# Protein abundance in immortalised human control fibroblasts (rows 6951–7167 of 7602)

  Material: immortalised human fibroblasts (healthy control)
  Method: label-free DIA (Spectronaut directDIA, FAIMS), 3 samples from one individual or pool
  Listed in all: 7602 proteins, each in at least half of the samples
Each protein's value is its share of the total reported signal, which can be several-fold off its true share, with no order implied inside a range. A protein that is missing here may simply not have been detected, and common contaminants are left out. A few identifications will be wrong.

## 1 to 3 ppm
ABCC5 (ATP-binding cassette sub-family C member 5); ACY1 (Aminoacylase-1); AFAP1L1 (Actin filament-associated protein 1-like 1); AGAP1 (Arf-GAP with GTPase, ANK repeat and PH domain-containing protein 1); ALKBH2 (DNA oxidative demethylase ALKBH2); AP4E1 (AP-4 complex subunit epsilon-1); APOBEC3G (DNA dC->dU-editing enzyme APOBEC-3G); ARHGAP26 (Rho GTPase-activating protein 26); ARK2N (Protein ARK2N); ARL10 (ADP-ribosylation factor-like protein 10); ARL6 (ADP-ribosylation factor-like protein 6); ASH1L (Histone-lysine N-methyltransferase ASH1L); ASPHD1 (Aspartate beta-hydroxylase domain-containing protein 1); ATAD2B (ATPase family AAA domain-containing protein 2B); ATXN1L (Ataxin-1-like); B4GALT3 (Beta-1,4-galactosyltransferase 3); BCAS3 (BCAS3 microtubule associated cell migration factor); BTN3A2 (Butyrophilin subfamily 3 member A2); C1orf52 (UPF0690 protein C1orf52); CAPN7 (Calpain-7); CARD10 (Caspase recruitment domain-containing protein 10); CASP2 (Caspase-2); CBX2 (Chromobox protein homolog 2); CCDC106 (Coiled-coil domain-containing protein 106).
CCDC167 (Coiled-coil domain-containing protein 167); CDAN1 (Codanin-1); CHD9 (Chromodomain-helicase-DNA-binding protein 9); CLK4 (Dual specificity protein kinase CLK4); CLTCL1 (Clathrin heavy chain 2); CNTLN (Centlein); COA1 (Cytochrome c oxidase assembly factor 1 homolog); COP1 (E3 ubiquitin-protein ligase COP1); COPRS (Coordinator of PRMT5 and differentiation stimulator); CORO2B (Coronin-2B); CPED1 (Cadherin-like and PC-esterase domain-containing protein 1); CRBN (Protein cereblon); CREB3L2 (Cyclic AMP-responsive element-binding protein 3-like protein 2); CYFIP2 (Cytoplasmic FMR1-interacting protein 2); DCAF6 (DDB1- and CUL4-associated factor 6); DDX59 (Probable ATP-dependent RNA helicase DDX59); DHRS11 (Dehydrogenase/reductase SDR family member 11); DNPH1 (5-hydroxymethyl-dUMP N-hydrolase); DTWD1 (tRNA-uridine aminocarboxypropyltransferase 1); E2F3 (Transcription factor E2F3); E2F6 (Transcription factor E2F6); ELP5 (Elongator complex protein 5); EME1 (Structure-specific endonuclease subunit EME1); EML2 (Echinoderm microtubule-associated protein-like 2).
ENPEP (Glutamyl aminopeptidase); ENTPD5 (Nucleoside diphosphate phosphatase ENTPD5); EPSTI1 (Epithelial-stromal interaction protein 1); ERF (ETS domain-containing transcription factor ERF); EVI5 (Ecotropic viral integration site 5 protein homolog); FAM168A (Protein FAM168A); FAM193A (Protein FAM193A); FAM83G (Protein FAM83G); FANCE (Fanconi anemia group E protein); FANCM (Fanconi anemia group M protein); FASTK (Fas-activated serine/threonine kinase); FAT4 (Protocadherin Fat 4); FBH1 (F-box DNA helicase 1); FHIP2B (FHF complex subunit HOOK-interacting protein 2B); FIZ1 (Flt3-interacting zinc finger protein 1); FLYWCH1 (FLYWCH-type zinc finger-containing protein 1); FOXC2 (Forkhead box protein C2); FUT4 (Alpha-(1,3)-fucosyltransferase 4); GLI3 (Transcriptional activator GLI3); GNPTAB (N-acetylglucosamine-1-phosphotransferase subunits alpha/beta); GXYLT2 (Glucoside xylosyltransferase 2); HACE1 (E3 ubiquitin-protein ligase HACE1); HAUS7 (HAUS augmin-like complex subunit 7); HERC1 (Probable E3 ubiquitin-protein ligase HERC1).
HGD (Homogentisate 1,2-dioxygenase); HIVEP1 (Zinc finger protein 40); HOMEZ (Homeobox and leucine zipper protein Homez); HSPA12A (Heat shock 70 kDa protein 12A); IDS (Iduronate 2-sulfatase); IFT81 (Intraflagellar transport protein 81 homolog); IGFBP3 (Insulin-like growth factor-binding protein 3); IPO13 (Importin-13); IRAK1 (Interleukin-1 receptor-associated kinase 1); ITFG2 (KICSTOR complex protein ITFG2); ITPKA (Inositol-trisphosphate 3-kinase A); KAT2B (Histone acetyltransferase KAT2B); KCTD20 (BTB/POZ domain-containing protein KCTD20); KCTD5 (BTB/POZ domain-containing protein KCTD5); KLHL21 (Kelch-like protein 21); KPNA5 (Importin subunit alpha-6); KPNA7 (Importin subunit alpha-8); LSM10 (U7 snRNA-associated Sm-like protein LSm10); LTBR (Tumor necrosis factor receptor superfamily member 3); LXN (Latexin); MAP2K7 (Dual specificity mitogen-activated protein kinase kinase 7); MDFIC (MyoD family inhibitor domain-containing protein); MEGF8 (Multiple epidermal growth factor-like domains protein 8); METAP1D (Methionine aminopeptidase 1D, mitochondrial).
METTL2B/METTL2A (tRNA N(3)-cytidine methyltransferase METTL2B); MLYCD (Malonyl-CoA decarboxylase, mitochondrial); MPP7 (MAGUK p55 subfamily member 7); MPPE1 (Metallophosphoesterase 1); MSANTD2 (Myb/SANT-like DNA-binding domain-containing protein 2); MT-CO3 (Cytochrome c oxidase subunit 3); MTBP (Mdm2-binding protein); MYO9A (Unconventional myosin-IXa); NCK2 (Cytoplasmic protein NCK2); NCOA7 (Nuclear receptor coactivator 7); NEK4 (Serine/threonine-protein kinase Nek4); NEK6 (Serine/threonine-protein kinase Nek6); NEURL4 (Neuralized-like protein 4); NIN (Ninein); NRP2 (Neuropilin-2); NTAN1 (Protein N-terminal asparagine amidohydrolase); NTM (Neurotrimin); NUDT15 (Nucleotide triphosphate diphosphatase NUDT15); OPCML (Opioid-binding protein/cell adhesion molecule); OTUD5 (OTU domain-containing protein 5); PAN2 (PAN2-PAN3 deadenylation complex catalytic subunit PAN2); PARP16 (Protein mono-ADP-ribosyltransferase PARP16); PCGF2 (Polycomb group RING finger protein 2); PDE1C (Dual specificity calcium/calmodulin-dependent 3',5'-cyclic nucleotide phosphodiesterase 1C).
PDZRN3 (E3 ubiquitin-protein ligase PDZRN3); PEX10 (Peroxisome biogenesis factor 10); PHACTR2 (Phosphatase and actin regulator 2); PHF20 (PHD finger protein 20); PHLPP2 (PH domain leucine-rich repeat-containing protein phosphatase 2); PIGX (GPI alpha-1,4-mannosyltransferase I, stabilizing subunit); PIK3R2 (Phosphatidylinositol 3-kinase regulatory subunit beta); PITX2 (Pituitary homeobox 2); PLD1 (Phospholipase D1); PLEKHG2 (Pleckstrin homology domain-containing family G member 2); PLSCR4 (Phospholipid scramblase 4); POLK (DNA polymerase kappa); POMT2 (Protein O-mannosyl-transferase 2); PRKCE (Protein kinase C epsilon type); PUS3 (tRNA pseudouridine(38/39) synthase); RAB11A (Ras-related protein Rab-11A); RAB27B (Ras-related protein Rab-27B); RAB28 (Ras-related protein Rab-28); RABL2A/RABL2B (Rab-like protein 2A); RAD51 (DNA repair protein RAD51 homolog 1); RAD54L2 (Helicase ARIP4); REEP2 (Receptor expression-enhancing protein 2); RFNG (Beta-1,3-N-acetylglucosaminyltransferase radical fringe); RHPN2 (Rhophilin-2).
RLIG1 (RNA ligase 1); RMND5B (E3 ubiquitin-protein transferase RMND5B); RNASEL (2-5A-dependent ribonuclease); RNFT1 (E3 ubiquitin-protein ligase RNFT1); S1PR2 (Sphingosine 1-phosphate receptor 2); SARAF (Store-operated calcium entry-associated regulatory factor); SCARA3 (Scavenger receptor class A member 3); SCLT1 (Sodium channel and clathrin linker 1); SEMA3C (Semaphorin-3C); SETD1B (Histone-lysine N-methyltransferase SETD1B); SETMAR (Histone-lysine N-methyltransferase SETMAR); SH3RF1 (E3 ubiquitin-protein ligase SH3RF1); SIDT2 (SID1 transmembrane family member 2); SIX5 (Homeobox protein SIX5); SLC12A7 (Solute carrier family 12 member 7); SLC25A38 (Mitochondrial glycine transporter); SLC39A11 (Zinc transporter ZIP11); SLC39A6 (Zinc transporter ZIP6); SLC4A8 (Electroneutral sodium bicarbonate exchanger 1); SLIT3 (Slit homolog 3 protein); SMAP (Small acidic protein); SNTA1 (Alpha-1-syntrophin); SNX25 (Sorting nexin-25); SPHK2 (Sphingosine kinase 2).
SPRED1 (Sprouty-related, EVH1 domain-containing protein 1); SPTBN2 (Spectrin beta chain, non-erythrocytic 2); ST3GAL1 (CMP-N-acetylneuraminate-beta-galactosamide-alpha-2,3-sialyltransferase 1); STK38L (Serine/threonine-protein kinase 38-like); STX1B (Syntaxin-1B); SURF2 (Surfeit locus protein 2); TBC1D4 (TBC1 domain family member 4); TBCEL (Tubulin-specific chaperone cofactor E-like protein); TECPR2 (Tectonin beta-propeller repeat-containing protein 2); THEMIS2 (Protein THEMIS2); TLK2 (Serine/threonine-protein kinase tousled-like 2); TMEM126B (Complex I assembly factor TMEM126B, mitochondrial); TMEM175 (Endosomal/lysosomal proton channel TMEM175); TMEM98 (Transmembrane protein 98); TMT1B (Thiol S-methyltransferase TMT1B); TNFAIP8L1 (Tumor necrosis factor alpha-induced protein 8-like protein 1); TRAF7 (E3 ubiquitin-protein ligase TRAF7); TRAFD1 (TRAF-type zinc finger domain-containing protein 1); TRERF1 (Transcriptional-regulating factor 1); TRPC4AP (Short transient receptor potential channel 4-associated protein); TRPM7 (Transient receptor potential cation channel subfamily M member 7); TSC1 (Hamartin); TSEN2 (tRNA-splicing endonuclease subunit Sen2); TSPYL2 (Testis-specific Y-encoded-like protein 2).
TTC33 (Tetratricopeptide repeat protein 33); TTC39C (Tetratricopeptide repeat protein 39C); TWIST2 (Twist-related protein 2); TXNDC16 (Thioredoxin domain-containing protein 16); VPS13B (Intermembrane lipid transfer protein VPS13B); WDR19 (WD repeat-containing protein 19); WDR25 (WD repeat-containing protein 25); WDR35 (WD repeat-containing protein 35); WDR37 (WD repeat-containing protein 37); WDR59 (GATOR2 complex protein WDR59); XPA (DNA repair protein complementing XP-A cells); ZBED5 (Zinc finger BED domain-containing protein 5); ZBTB33 (Transcriptional regulator Kaiso); ZBTB41 (Zinc finger and BTB domain-containing protein 41); ZBTB48 (Zinc finger and BTB domain-containing protein 48); ZCCHC9 (Zinc finger CCHC domain-containing protein 9); ZDHHC12 (Palmitoyltransferase ZDHHC12); ZFHX3 (Zinc finger homeobox protein 3); ZKSCAN1 (Zinc finger protein with KRAB and SCAN domains 1); ZKSCAN8 (Zinc finger protein with KRAB and SCAN domains 8); ZNF703 (Zinc finger protein 703); ZNF771 (Zinc finger protein 771); ZNF777 (Zinc finger protein 777); ZNHIT1 (Zinc finger HIT domain-containing protein 1).
ZSCAN25 (Zinc finger and SCAN domain-containing protein 25).